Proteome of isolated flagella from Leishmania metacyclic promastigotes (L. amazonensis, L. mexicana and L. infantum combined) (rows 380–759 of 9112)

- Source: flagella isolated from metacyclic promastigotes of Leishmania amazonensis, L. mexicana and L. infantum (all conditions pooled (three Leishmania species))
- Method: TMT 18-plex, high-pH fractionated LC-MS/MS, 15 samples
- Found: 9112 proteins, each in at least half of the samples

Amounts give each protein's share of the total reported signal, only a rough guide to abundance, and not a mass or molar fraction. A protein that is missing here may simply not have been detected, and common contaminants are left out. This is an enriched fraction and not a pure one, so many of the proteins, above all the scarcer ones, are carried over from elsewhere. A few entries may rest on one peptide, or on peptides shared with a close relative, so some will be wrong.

| Rank | Symbol | Protein name | Abundance (%) |
| --- | --- | --- | --- |
| 380 | CGC20_0740 | Small ribosomal subunit protein eS1 | 0.052 |
| 381 | LDHU3_32.1360 | Calpain_family_cysteine_protease_putative/Pfam:PF 00648 | 0.052 |
| 382 | LMXM_36_6110 | Putative centrin | 0.052 |
| 383 | LMJF_13_0570 | 40S ribosomal protein S12 | 0.052 |
| 384 | LINJ_20_1570 | DUF4456 domain-containing protein | 0.052 |
| 385 | CGC21_14035 | Flagella associated protein | 0.052 |
| 386 | LINF_300038800 | MORN_repeat-containing_protein_1 | 0.052 |
| 387 | LMXM_13_1520 | AAA+ ATPase domain-containing protein | 0.052 |
| 388 | LMXM_24_0840 | Putative dynein arm light chain | 0.052 |
| 389 | LMXM_33_4110 | Non-specific serine/threonine protein kinase | 0.052 |
| 390 | LMXM_19_0340 | EF-hand domain-containing protein | 0.051 |
| 391 | CGC21_8890 | Uncharacterized protein | 0.051 |
| 392 | LMXM_14_0130 | Nucleoside hydrolase-like protein | 0.051 |
| 393 | LMXM_19_0520 | Uncharacterized protein | 0.051 |
| 394 | LMXM_36_3620 | EF-hand domain-containing protein | 0.051 |
| 395 | LdCL_180017400 | proline--tRNA ligase | 0.051 |
| 396 | CGC20_33530 | MORN repeat-containing protein 3 | 0.051 |
| 397 | LMXM_17_0900 | Leucine-rich repeat protein (LRRP) | 0.051 |
| 398 | CGC21_20885 | AMP deaminase, putative | 0.051 |
| 399 | CGC21_9935 | cysteine--tRNA ligase | 0.051 |
| 400 | LMXM_36_3090 | Thioredoxin domain-containing protein | 0.051 |
| 401 | LMXM_09_1510 | Uncharacterized protein | 0.051 |
| 402 | LMXM_28_2610 | Uncharacterized protein | 0.05 |
| 403 | CGC20_3065 | Aldo/keto reductase family protein | 0.05 |
| 404 | LMXM_08_29_0760 | Putative lipophosphoglycan biosynthetic protein | 0.05 |
| 405 | LMXM_36_4150 | Dynein regulatory complex protein 9 | 0.05 |
| 406 | LINJ_13_0950 | Uncharacterized protein | 0.05 |
| 407 | CGC20_10615 | Peptidase M20/M25/M40 family protein | 0.05 |
| 408 | CGC20_24090 | Methyltransferase domain family protein | 0.05 |
| 409 | LMXM_15_0250 | DUF4456 domain-containing protein | 0.05 |
| 410 | CGC20_28295 | 14-3-3 family protein | 0.05 |
| 411 | LMXM_21_0980 | Intraflagellar transport protein 172 | 0.049 |
| 412 | LMXM_31_0970 | Putative calpain-like cysteine peptidase | 0.049 |
| 413 | LMXM_30_2020 | Succinyl-diaminopimelate desuccinylase-like protein | 0.049 |
| 414 | LMXM_03_0970 | MORN repeat-containing protein | 0.049 |
| 415 | CGC20_30370 | Polyprenyl synthetase family protein | 0.049 |
| 416 | LMXM_31_3150 | Uncharacterized protein | 0.049 |
| 417 | LMXM_13_0850 | Uncharacterized protein | 0.049 |
| 418 | CGC20_19610 | CCDC81 HU domain-containing protein | 0.049 |
| 419 | LINF_350054300 | Hypothetical_protein_-_conserved | 0.049 |
| 420 | LMXM_14_0190 | Uncharacterized protein | 0.049 |
| 421 | LDHU3_16.1080 | Hypothetical_protein_conserved | 0.049 |
| 422 | LINF_310031000 | ADP-ribosylation_factor_-_putative | 0.048 |
| 423 | LINF_140007600 | von_Willebrand_factor_type_A_domain_containing_protein_-_putative | 0.048 |
| 424 | LINJ_20_1320 | Putative calpain-like cysteine peptidase | 0.048 |
| 425 | LMXM_25_1820 | Starmaker | 0.048 |
| 426 | Q6SJP6 | Antigenic WD protein | 0.048 |
| 427 | LINF_330031200 | Cilia- and flagella-associated protein 91 | 0.048 |
| 428 | LMXM_17_1290 | Putative translation initiation factor | 0.048 |
| 429 | LMJF_07_0340 | RNA helicase | 0.048 |
| 430 | LMXM_15_1480 | Phosphodiesterase | 0.048 |
| 431 | LINJ_33_2630 | Radial spoke head protein 9 homolog | 0.047 |
| 432 | LINJ_27_1610 | Putative eukaryotic translation release factor | 0.047 |
| 433 | CGC20_32725 | RNA helicase | 0.047 |
| 434 | LMXM_30_1670 | Uncharacterized protein | 0.047 |
| 435 | P16126 | Bifunctional dihydrofolate reductase-thymidylate synthase | 0.047 |
| 436 | LMXM_11_1330 | Uncharacterized protein | 0.047 |
| 437 | LMXM_33_2950 | EF-hand domain-containing protein | 0.047 |
| 438 | LINF_360059700 | Hypothetical_protein_-_conserved | 0.047 |
| 439 | LMXM_36_3180 | ATP pyrophosphate-lyase | 0.047 |
| 440 | LMXM_05_0260 | Uncharacterized protein | 0.047 |
| 441 | CGC20_7455 | aspartate--tRNA ligase | 0.047 |
| 442 | LMXM_33_0560 | Separase | 0.047 |
| 443 | CGC21_23290 | Ras family protein | 0.047 |
| 444 | LMXM_09_0760 | Separase | 0.047 |
| 445 | LMXM_32_1330 | Cysteine conjugate beta-lyase,aminotransferase-like protein | 0.047 |
| 446 | CYP51 | Putative lanosterol C-14 demethylase | 0.046 |
| 447 | LMXM_36_6760 | Uncharacterized protein | 0.046 |
| 448 | pmi | mannose-6-phosphate isomerase | 0.046 |
| 449 | OPB | Prolyl endopeptidase | 0.046 |
| 450 | LINJ_06_0030 | Uncharacterized protein | 0.046 |
| 451 | LMXM_27_1290 | Leucine-rich repeat protein (LRRP) | 0.046 |
| 452 | CGC20_12455 | Galactose oxidase, central domain family protein | 0.046 |
| 453 | LMXM_10_0280 | Uncharacterized protein | 0.046 |
| 454 | LINF_170008400 | Cilia- and flagella-associated protein 206 | 0.046 |
| 455 | meta2 | Meta 2 protein | 0.046 |
| 456 | CGC21_26145 | Kinesin motor domain family protein | 0.046 |
| 457 | LMXM_30_3090 | Putative peptidase | 0.046 |
| 458 | LMXM_13_0240 | DUF4200 domain-containing protein | 0.046 |
| 459 | LINJ_23_0710 | Ubiquitin-like 1-activating enzyme E1A | 0.046 |
| 460 | LMXM_29_2850 | Paraflagellar rod component | 0.046 |
| 461 | LMXM_27_1310 | arginine--tRNA ligase | 0.046 |
| 462 | LINJ_32_2110 | DUF4200 domain-containing protein | 0.045 |
| 463 | SMT | Methyltransferase | 0.045 |
| 464 | ino1 | inositol-3-phosphate synthase | 0.045 |
| 465 | CGC21_19420 | WD domain, G-beta repeat family protein | 0.045 |
| 466 | LINJ_36_6600 | Putative ubiquitin-protein ligase | 0.045 |
| 467 | LDBPK_131010 | Hypothetical_protein_conserved | 0.045 |
| 468 | LINJ_32_1060 | T-complex protein 1 subunit epsilon | 0.045 |
| 469 | LMXM_27_1730 | BAR domain-containing protein | 0.045 |
| 470 | LMXM_13_0430 | Putative flagellar radial spoke protein | 0.045 |
| 471 | LINJ_34_2870 | Uncharacterized protein | 0.045 |
| 472 | LMXM_25_1460 | EF-hand domain-containing family member C2 | 0.045 |
| 473 | LMXM_08_29_1170 | EF-hand domain-containing protein | 0.045 |
| 474 | CGC20_31185 | Hypothetical_protein_conserved | 0.045 |
| 475 | LINF_030010200 | 26S_protease_regulatory_subunit_-_putative | 0.045 |
| 476 | LINF_290029700 | Dynamin-1-like_protein | 0.045 |
| 477 | LMXM_08_29_2560 | Uncharacterized protein | 0.045 |
| 478 | LMXM_25_1580 | non-specific serine/threonine protein kinase | 0.045 |
| 479 | LMXM_18_1640 | Paraflagellar rod component | 0.045 |
| 480 | pyr4 | Dihydroorotate dehydrogenase (fumarate) | 0.045 |
| 481 | LMXM_34_2400 | Uncharacterized protein | 0.044 |
| 482 | LMXM_02_0740 | Putative peptidyl dipeptidase | 0.044 |
| 483 | LMXM_31_0520 | Profilin | 0.044 |
| 484 | LMXM_34_1180 | Putative NADH-dependent fumarate reductase | 0.044 |
| 485 | LINF_290016900 | Ankyrin_repeats_(3_copies)/Ankyrin_repeats_(Many_ copies)/Ankyrin_repeat_-_putative | 0.044 |
| 486 | LMXM_32_2300 | UDP-glucose 4-epimerase | 0.044 |
| 487 | LMJF_27_0500 | Putative calpain-like cysteine peptidase | 0.044 |
| 488 | CGC20_13165 | Probable methylthioribulose-1-phosphate dehydratase | 0.044 |
| 489 | LMXM_31_1980 | DUF4200 domain-containing protein | 0.044 |
| 490 | LMXM_16_0900 | Flagellar calcium-binding protein | 0.044 |
| 491 | CGC20_14535 | TAX-1/GeneDB:LmjF.35.4390 | 0.044 |
| 492 | LINJ_07_0790 | Putative centrin | 0.044 |
| 493 | LMXM_30_0390 | Putative calpain-like cysteine peptidase | 0.044 |
| 494 | LMXM_01_0390 | DUF4455 domain-containing protein | 0.044 |
| 495 | LMXM_18_0210 | Activator of Hsp90 ATPase AHSA1-like N-terminal domain-containing protein | 0.044 |
| 496 | LMXM_04_0580 | Putative spermidine synthase | 0.044 |
| 497 | LMXM_02_0450 | Voltage-dependent anion-selective channel | 0.044 |
| 498 | CGC21_34280 | Axonemal dynein light chain family protein | 0.044 |
| 499 | CGC20_39265 | Dynein light chain roadblock | 0.044 |
| 500 | LMXM_30_1070 | Biotin/lipoate protein ligase-like protein | 0.043 |
| 501 | LINF_240006300 | Hypothetical_protein_-_conserved | 0.043 |
| 502 | LINJ_13_1400 | T-complex protein 1 subunit zeta | 0.043 |
| 503 | LINF_040007900 | Adenosine_monophosphate_deaminase_-_putative | 0.043 |
| 504 | LDHU3_30.4230 | valine--tRNA ligase | 0.043 |
| 505 | LMXM_08_29_0820 | Cysteine peptidase C (CPC) | 0.043 |
| 506 | Q66VD6 | 60S acidic ribosomal protein P0 | 0.043 |
| 507 | LACK | Activated protein kinase C receptor | 0.043 |
| 508 | CGC20_15645 | Tetratricopeptide repeat family protein | 0.043 |
| 509 | LDHU3_19.1360 | Ankyrin_repeats_(3_copies)/Ankyrin_repeat_putativ e/Pfam:PF12796/Pfam:PF00023 | 0.043 |
| 510 | LMXM_08_29_0990 | Uncharacterized protein | 0.043 |
| 511 | LMXM_03_0230 | Putative long chain fatty Acyl CoA synthetase | 0.043 |
| 512 | LBRM_34_5200 | c-Myc-binding protein | 0.043 |
| 513 | LMXM_27_0820 | Carbohydrate-binding/sugar hydrolysis domain-containing protein | 0.043 |
| 514 | LMXM_18_1520 | Plasma membrane ATPase | 0.043 |
| 515 | LDBPK_360610 | Uncharacterized protein | 0.043 |
| 516 | CGC21_2090 | Farnesyl pyrophosphate synthase | 0.043 |
| 517 | LINF_340032100 | RuvB-like helicase | 0.043 |
| 518 | LMXM_23_0080 | Uncharacterized protein | 0.043 |
| 519 | LMXM_32_0610 | Paraflagellar rod component | 0.043 |
| 520 | LMXM_36_2400 | EF-hand domain-containing protein | 0.043 |
| 521 | LMXM_21_1110 | Uncharacterized protein | 0.043 |
| 522 | LMXM_36_4780 | Paraflagellar rod component | 0.043 |
| 523 | LMXM_08_29_0060 | tryptophan--tRNA ligase | 0.042 |
| 524 | CGC20_24520 | RNA helicase | 0.042 |
| 525 | LINF_250025000 | Hypothetical_protein_-_conserved | 0.042 |
| 526 | LMXM_36_0250 | eIF3-interacting protein-like protein | 0.042 |
| 527 | LMXM_36_1600 | Proteasome subunit alpha type | 0.042 |
| 528 | LMXM_08_1100 | Uncharacterized protein | 0.042 |
| 529 | LMXM_36_6590 | Dynein regulatory complex protein 1 C-terminal domain-containing protein | 0.042 |
| 530 | LDBPK_261100 | Axonemal dynein light chain, putative | 0.042 |
| 531 | LMXM_36_4910 | Trichohyalin-plectin-homology domain-containing protein | 0.042 |
| 532 | LINJ_02_0280 | Uncharacterized protein | 0.042 |
| 533 | LINF_360013100 | Hypothetical_protein_-_conserved | 0.042 |
| 534 | LMXM_32_2550 | Isocitrate dehydrogenase | 0.042 |
| 535 | LDHU3_32.4200 | Ribosomal_protein_L3_putative/GeneDB:LmjF.32.3130 /GeneDB:LmjF.34.2870/GeneDB:LmjF.34.2880/GeneDB:LmjF.34.289 0/GeneDB:LmjF.34.2900 | 0.042 |
| 536 | LMXM_34_1230 | Putative short chain dehydrogenase | 0.042 |
| 537 | LMXM_24_1030 | Putative dynein light chain | 0.042 |
| 538 | LINF_150007900 | Hypothetical_protein_-_conserved | 0.042 |
| 539 | LMXM_28_2170 | CS domain-containing protein | 0.042 |
| 540 | LMXM_23_0360 | Putative NADP-dependent alcohol dehydrogenase | 0.042 |
| 541 | LMXM_34_1410 | threonine--tRNA ligase | 0.042 |
| 542 | LINF_340041900 | RuvB-like helicase | 0.042 |
| 543 | LMXM_14_1120 | Putative kinesin K39 | 0.042 |
| 544 | LINF_230023800 | Paladin | 0.041 |
| 545 | LINF_240020200 | Hypothetical_protein_-_conserved | 0.041 |
| 546 | CGC20_7260 | Adenosine kinase | 0.041 |
| 547 | LMXM_03_0690 | Helicase ATP-binding domain-containing protein | 0.041 |
| 548 | P21620 | Inosine-5'-monophosphate dehydrogenase | 0.041 |
| 549 | LMXM_13_0870 | Mitochondrial processing peptidase alpha subunit,putative (Metallo-peptidase, clan me, family m16) | 0.041 |
| 550 | LMXM_19_0260 | Kinesin-like protein | 0.041 |
| 551 | LMXM_15_1340 | EF-hand domain-containing protein | 0.041 |
| 552 | LMXM_28_2310 | Eukaryotic translation initiation factor 3 subunit E | 0.041 |
| 553 | D7R810 | phosphoglycerate mutase (2,3-diphosphoglycerate-independent) | 0.041 |
| 554 | LMXM_08_29_2710 | Right handed beta helix domain-containing protein | 0.041 |
| 555 | LMXM_26_1240 | Heat shock protein 70-related protein | 0.041 |
| 556 | CGC20_10195 | Hsp90 family protein | 0.041 |
| 557 | LMXM_31_3870 | Putative myosin heavy chain | 0.041 |
| 558 | CGC21_1080 | Proteasome subunit family protein | 0.041 |
| 559 | LMXM_36_0180 | Elongation factor 2 | 0.041 |
| 560 | LMXM_27_1640 | BRO1 domain-containing protein | 0.041 |
| 561 | LMJF_04_0680 | Putative ubiquitin-conjugating enzyme e2 | 0.041 |
| 562 | LMXM_31_1910 | Uncharacterized protein | 0.04 |
| 563 | LMXM_03_0320 | Cilia- and flagella-associated protein 58 central coiled coil domain-containing protein | 0.04 |
| 564 | LMXM_26_1120 | Uncharacterized protein | 0.04 |
| 565 | CGC20_32640 | Proteasome regulatory subunit C-terminal family protein | 0.04 |
| 566 | CGC20_25470 | Hsp70 family protein | 0.04 |
| 567 | LMXM_21_0340 | Mitochondrial processing peptidase alpha subunit,putative | 0.04 |
| 568 | LMXM_34_4430 | Putative mitochondrial phosphate transporter | 0.04 |
| 569 | LMXM_14_0850 | Putative calpain-like cysteine peptidase (Putative cysteine peptidase, clan ca, family c2) | 0.04 |
| 570 | LMXM_14_1440 | C2 domain-containing protein | 0.04 |
| 571 | LINJ_35_2450 | Flagellar Member 5 | 0.04 |
| 572 | LINJ_21_1880 | TRAF3-interacting protein 1 | 0.04 |
| 573 | LINF_260019500 | Hypothetical_protein_-_conserved | 0.039 |
| 574 | LMXM_11_0210 | inorganic diphosphatase | 0.039 |
| 575 | CYPA | Peptidyl-prolyl cis-trans isomerase | 0.039 |
| 576 | LINJ_35_2970 | Translin-associated factor X-interacting protein 1 N-terminal domain-containing protein | 0.039 |
| 577 | LINF_290016200 | Hypothetical_protein_-_conserved | 0.039 |
| 578 | LINF_240020500 | Translationally_controlled_tumor_protein_(TCTP)_-_putative | 0.039 |
| 579 | CGC20_13700 | Uncharacterized protein | 0.039 |
| 580 | LMXM_24_0640 | Kinesin-like protein | 0.039 |
| 581 | LMXM_30_1750 | Nucleosome assembly protein-like protein | 0.039 |
| 582 | LINF_360037500 | Succinate--CoA ligase | 0.039 |
| 583 | LMXM_33_4600 | Acireductone dioxygenase (Fe(2+)-requiring) | 0.039 |
| 584 | LMXM_25_1430 | Intraflagellar transport protein A1 | 0.039 |
| 585 | LMXM_31_3310 | Dihydrolipoyl dehydrogenase | 0.039 |
| 586 | LMXM_17_0735 | Ysine decarboxylase-like protein | 0.039 |
| 587 | LDHU3_10.0430 | Hypothetical_protein_conserved | 0.039 |
| 588 | LMXM_36_6060 | MIF4G domain-containing protein | 0.039 |
| 589 | LINF_190010100 | Hypothetical_protein_-_conserved | 0.039 |
| 590 | CGC20_17175 | Actin family protein | 0.039 |
| 591 | LMXM_08_29_2570 | non-specific serine/threonine protein kinase | 0.039 |
| 592 | LMXM_13_0160 | Cyclic nucleotide-binding domain-containing protein | 0.039 |
| 593 | LMXM_27_1750 | Putative dynein heavy chain | 0.039 |
| 594 | LINJ_32_0710 | Putative OSM3-like kinesin | 0.039 |
| 595 | LMXM_22_0900 | IQ motif and ubiquitin-like domain-containing protein | 0.038 |
| 596 | LINJ_19_0550 | Uncharacterized protein | 0.038 |
| 597 | LMXM_18_1090 | Phosphodiesterase | 0.038 |
| 598 | LMXM_25_1600 | Cilia- and flagella-associated protein 251 | 0.038 |
| 599 | A0A7S7RT39 | Aspartate aminotransferase | 0.038 |
| 600 | LMXM_26_2280 | Putative nitrilase | 0.038 |
| 601 | LdCL_290035300 | Ribonuclease inhibitor-like protein | 0.038 |
| 602 | A0A1Y0DDB3 | Nucleoside diphosphate kinase | 0.038 |
| 603 | LINF_130009500 | Hypothetical_protein_-_conserved | 0.038 |
| 604 | LDHU3_29.1480 | Hypothetical_protein_conserved | 0.038 |
| 605 | CGC21_13650 | Histidine phosphatase (Branch 2) family protein | 0.038 |
| 606 | LMXM_33_4160 | Cytoplasmic dynein 2 heavy chain 1 | 0.038 |
| 607 | LINF_290011600 | Flagellar_radial_spoke_protein-like_-_putative | 0.038 |
| 608 | LMXM_36_2590 | Putative membrane-bound acid phosphatase 2 | 0.038 |
| 609 | LMXM_27_2400 | Putative heat shock protein DNAJ | 0.037 |
| 610 | LINJ_32_1270 | Uncharacterized protein | 0.037 |
| 611 | LMXM_29_0180 | Putative 2-hydroxy-3-oxopropionate reductase | 0.037 |
| 612 | LMXM_26_0650 | Cilia- and flagella-associated protein 61 N-terminal domain-containing protein | 0.037 |
| 613 | LMXM_05_0070 | Dynein light chain | 0.037 |
| 614 | LMXM_22_0110 | GMP synthase (glutamine-hydrolyzing) | 0.037 |
| 615 | LMXM_14_0210 | CCDC113/CCDC96 coiled-coil domain-containing protein | 0.037 |
| 616 | LINJ_01_0480 | Uncharacterized protein | 0.037 |
| 617 | LMXM_08_29_1570 | Putative glutamamyl carboxypeptidase | 0.037 |
| 618 | LINJ_18_1630 | Uncharacterized protein | 0.037 |
| 619 | LMXM_07_0510 | 60S ribosomal protein L7a | 0.037 |
| 620 | LMXM_36_4460 | Uncharacterized protein | 0.037 |
| 621 | LMXM_16_0550 | Putative orotidine-5-phosphate decarboxylase/orotate phosphoribosyltransferase (Putative ompdcase-oprtase) | 0.036 |
| 622 | LMXM_15_0930 | Calmodulin-like protein | 0.036 |
| 623 | LMXM_19_0080 | J domain-containing protein | 0.036 |
| 624 | CGC20_39100 | Hsp70 family protein | 0.036 |
| 625 | LMXM_33_0350 | Eukaryotic translation initiation factor 5,putative | 0.036 |
| 626 | LMXM_34_3060 | Ubiquitin-like 1-activating enzyme E1A | 0.036 |
| 627 | CGC20_36690 | Dynein light chain type 1 family protein | 0.036 |
| 628 | CGC21_36815 | protein-synthesizing GTPase | 0.036 |
| 629 | LINF_350044100 | Nucleoside_diphosphate_kinase_-_putative | 0.036 |
| 630 | CGC20_26550 | GTP-binding nuclear protein | 0.036 |
| 631 | LINJ_07_0830 | Uncharacterized protein | 0.036 |
| 632 | LMXM_36_5910 | Acireductone synthase | 0.036 |
| 633 | LMXM_29_0660 | PDZ domain-containing protein | 0.036 |
| 634 | LMXM_31_0840 | PTBP1-like RNA recognition motif 2 domain-containing protein | 0.036 |
| 635 | CGC20_17115 | HECT-domain (Ubiquitin-transferase) family protein | 0.036 |
| 636 | LMXM_29_3380 | Phosphoglycerate kinase | 0.036 |
| 637 | LMXM_36_3120 | Uncharacterized protein | 0.036 |
| 638 | TSA | thioredoxin-dependent peroxiredoxin | 0.036 |
| 639 | LINJ_25_0850 | Prefoldin subunit 4 | 0.036 |
| 640 | LINF_290017500 | Tryparedoxin_1_-_putative | 0.036 |
| 641 | LMXM_13_1050 | Uncharacterized protein | 0.036 |
| 642 | icd | Isocitrate dehydrogenase | 0.036 |
| 643 | LMXM_21_1770 | ATP synthase subunit gamma, mitochondrial | 0.035 |
| 644 | LINJ_04_0430 | Putative calpain-like cysteine peptidase | 0.035 |
| 645 | CGC20_36875 | ADP-ribosylation factor-like protein 6 | 0.035 |
| 646 | LMXM_34_4870 | Protein FAM184A/B N-terminal domain-containing protein | 0.035 |
| 647 | LINJ_13_0810 | Uncharacterized protein | 0.035 |
| 648 | LMXM_32_1710 | Protein kinase | 0.035 |
| 649 | LDHU3_35.2490 | Ribosomal protein L15 | 0.035 |
| 650 | LINJ_34_0430 | Uncharacterized protein | 0.035 |
| 651 | LINF_360028700 | Dynein light chain | 0.035 |
| 652 | MPK3 | Mitogen-activated protein kinase | 0.035 |
| 653 | LMXM_18_0680 | Citrate synthase | 0.035 |
| 654 | LMXM_05_1020 | Coiled-coil domain-containing protein 135 | 0.035 |
| 655 | LINF_340019300 | Hypothetical_protein_-_conserved | 0.035 |
| 656 | LMXM_34_2910 | Dynein light chain | 0.035 |
| 657 | LMXM_32_1590 | 3-ketoacyl-CoA reductase | 0.035 |
| 658 | CGC21_10665 | Dynein-associated protein, putative | 0.035 |
| 659 | CGC20_18710 | Prolyl endopeptidase | 0.035 |
| 660 | LMXM_07_0300 | Leucine-rich repeat-containing protein 51 | 0.035 |
| 661 | LMXM_24_0420 | Ubiquitin carboxyl-terminal hydrolase | 0.035 |
| 662 | A0A0G2YFI9 | pyridoxal kinase | 0.035 |
| 663 | LINF_330022100 | Mitogen_activated_protein_kinase_-_putative | 0.035 |
| 664 | LMXM_36_1810 | MORN repeat-containing protein | 0.035 |
| 665 | LINF_350033000 | Hypothetical_protein_-_conserved | 0.035 |
| 666 | LMXM_36_1340 | Putative N-acetyltransferase subunit Nat1 | 0.035 |
| 667 | LINJ_22_0730 | IQ motif and ubiquitin-like domain-containing protein | 0.035 |
| 668 | LINJ_18_1360 | Putative pyruvate dehydrogenase E1 component alpha subunit | 0.035 |
| 669 | LMXM_34_3890 | Calmodulin-like protein (Ef hand containing protein) | 0.035 |
| 670 | LINJ_23_0170 | Uncharacterized protein | 0.035 |
| 671 | LMXM_33_0010 | Uncharacterized protein | 0.035 |
| 672 | LMXM_12_0210 | Proteasome regulatory ATPase subunittcc1l8.3,putative | 0.035 |
| 673 | LINJ_35_0610 | Uncharacterized protein | 0.035 |
| 674 | LMXM_21_1830 | Proteasome subunit alpha type | 0.035 |
| 675 | LMXM_18_0470 | Uncharacterized protein | 0.034 |
| 676 | LMXM_07_0430 | Maoc family dehydratase-like protein | 0.034 |
| 677 | LMXM_01_0220 | Putative cyclophilin type peptidyl-prolyl cis-trans isomerase | 0.034 |
| 678 | LMXM_29_0350 | Kinesin-like protein | 0.034 |
| 679 | LMXM_32_2220 | Cilia- and flagella-associated protein 91 | 0.034 |
| 680 | LMXM_31_3210 | Uncharacterized protein | 0.034 |
| 681 | LMXM_25_2340 | Putative serine/threonine-protein kinase (Putative protein kinase) | 0.034 |
| 682 | LMXM_29_3260 | Uncharacterized protein | 0.034 |
| 683 | LMXM_21_0120 | Putative calpain | 0.034 |
| 684 | LINJ_30_2550 | Uncharacterized protein | 0.034 |
| 685 | LINJ_13_1130 | Putative 40S ribosomal protein S4 | 0.034 |
| 686 | LINF_350029100 | Hypothetical_protein_-_conserved | 0.034 |
| 687 | LINJ_32_3230 | Serine/threonine-protein phosphatase | 0.034 |
| 688 | LMXM_31_0950 | Uncharacterized protein | 0.034 |
| 689 | LMXM_20_1570 | Putative aminoacylase | 0.034 |
| 690 | LMXM_32_2630 | Dynein axonemal intermediate chain 4 | 0.034 |
| 691 | CGC21_14470 | Oxidoreductase, putative | 0.034 |
| 692 | LINJ_13_0740 | Uncharacterized protein | 0.034 |
| 693 | A0A0R6XPE8 | Sucrose-phosphate synthase-like protein | 0.034 |
| 694 | 91E11 | Proteasome subunit alpha type | 0.034 |
| 695 | CGC20_35660 | Ras family protein | 0.033 |
| 696 | LINJ_35_1310 | E2 ubiquitin-conjugating enzyme | 0.033 |
| 697 | GMPR | GMP reductase | 0.033 |
| 698 | LINF_250015900 | Hypothetical_protein_-_conserved | 0.033 |
| 699 | LINJ_14_0100 | Uncharacterized protein | 0.033 |
| 700 | LMXM_27_2130 | Uncharacterized protein | 0.033 |
| 701 | LMXM_36_5020 | Cilia- and flagella-associated protein 58 central coiled coil domain-containing protein | 0.033 |
| 702 | LMXM_31_1760 | Uncharacterized protein | 0.033 |
| 703 | LMXM_32_1170 | Uncharacterized protein | 0.033 |
| 704 | LMXM_33_1310 | Translin-associated factor X-interacting protein 1 N-terminal domain-containing protein | 0.033 |
| 705 | LMXM_18_0020 | Diphosphomevalonate decarboxylase | 0.033 |
| 706 | LMXM_34_3720 | DUF4201 domain-containing protein | 0.033 |
| 707 | LINJ_14_0460 | Nuclear migration protein nudC | 0.033 |
| 708 | LINJ_32_0630 | Uncharacterized protein | 0.033 |
| 709 | LMXM_33_2480 | Uncharacterized protein | 0.033 |
| 710 | LMXM_24_1350 | IQ calmodulin-binding motif family protein | 0.033 |
| 711 | LINF_290010100 | ADF/Cofilin | 0.033 |
| 712 | LMXM_01_0490 | Putative long-chain-fatty-acid-CoA ligase | 0.033 |
| 713 | LMXM_14_1370 | tyrosine--tRNA ligase | 0.032 |
| 714 | LMXM_23_1640 | Galactose oxidase, central domain family protein | 0.032 |
| 715 | LMXM_30_1210 | ubiquitinyl hydrolase 1 | 0.032 |
| 716 | LMXM_34_4470 | CS domain-containing protein | 0.032 |
| 717 | LMXM_28_2430 | Vacuolar proton pump subunit B | 0.032 |
| 718 | LINF_170010700 | Hypothetical_protein_-_conserved | 0.032 |
| 719 | LINJ_30_0380 | Putative phosphatase 2C | 0.032 |
| 720 | CGC21_14345 | Uncharacterized protein | 0.032 |
| 721 | LINF_300005200 | Peptidyl-prolyl cis-trans isomerase | 0.032 |
| 722 | LMXM_31_1820 | Superoxide dismutase | 0.032 |
| 723 | LINF_290021400 | Nodulin-like_-_putative | 0.032 |
| 724 | LMXM_34_1760 | Pru domain-containing protein | 0.032 |
| 725 | LMXM_33_2080 | Uncharacterized protein | 0.032 |
| 726 | LINJ_27_1380 | Uncharacterized protein | 0.032 |
| 727 | LMXM_19_1130 | Ankyrin repeat protein | 0.032 |
| 728 | LMXM_16_1460 | Putative kinesin | 0.032 |
| 729 | CGC20_30925 | CCZ1/INTU/HSP4 first Longin domain-containing protein | 0.032 |
| 730 | LMXM_33_0080 | Glucose-6-phosphate 1-dehydrogenase | 0.032 |
| 731 | CGC20_30730 | ATP-dependent DNA helicase | 0.032 |
| 732 | LINF_170014900 | Ysine_decarboxylase-like_protein | 0.032 |
| 733 | LMXM_07_1050 | Putative cation-transporting ATPase | 0.032 |
| 734 | LDHU3_06.1260 | deoxyribose-phosphate aldolase | 0.032 |
| 735 | LMXM_31_0310 | Intraflagellar transport protein 140 | 0.032 |
| 736 | LINF_150021100 | Actin-like_protein_-_putative | 0.032 |
| 737 | LINF_160010500 | aspartate carbamoyltransferase | 0.032 |
| 738 | LDBPK_332680 | Isocitrate dehydrogenase | 0.032 |
| 739 | LMXM_32_2500 | Radial spoke head protein 9 homolog | 0.032 |
| 740 | LINF_050008800 | Microtubule-associated_protein_-_putative | 0.031 |
| 741 | LINF_310007500 | TPR/MLP1/MLP2-like_protein_-_putative | 0.031 |
| 742 | CGC21_3815 | Pyridoxal-phosphate dependent enzyme family protein | 0.031 |
| 743 | LMXM_26_2700 | 6-phosphogluconolactonase | 0.031 |
| 744 | LMXM_13_0500 | Putative RNA helicase | 0.031 |
| 745 | LINJ_36_2790 | Dihydrolipoamide acetyltransferase component of pyruvate dehydrogenase complex | 0.031 |
| 746 | LINF_140020900 | Hypothetical_protein_-_conserved | 0.031 |
| 747 | CGC21_13250 | MORN repeat family protein | 0.031 |
| 748 | LINF_190008100 | Intraflagellar_transport_protein_52_-_putative | 0.031 |
| 749 | LINF_140014000 | Cilia- and flagella-associated protein 263 | 0.031 |
| 750 | CGC20_25075 | Fumarate hydratase (Fumerase) family protein | 0.031 |
| 751 | CGC20_12620 | glutamate dehydrogenase (NADP(+)) | 0.031 |
| 752 | AKT-like | RAC/AKT-like | 0.031 |
| 753 | LINF_150022900 | Phosphodiesterase | 0.031 |
| 754 | LMXM_11_0890 | Uncharacterized protein | 0.031 |
| 755 | LINF_120012200 | Leucine_Rich_repeat_-_putative | 0.031 |
| 756 | LMXM_31_1940 | Putative heat shock protein-like protein | 0.031 |
| 757 | CYP40 | peptidylprolyl isomerase | 0.031 |
| 758 | LMXM_33_2340 | asparagine--tRNA ligase | 0.03 |
| 759 | LMXM_04_1160 | fructose-bisphosphatase | 0.03 |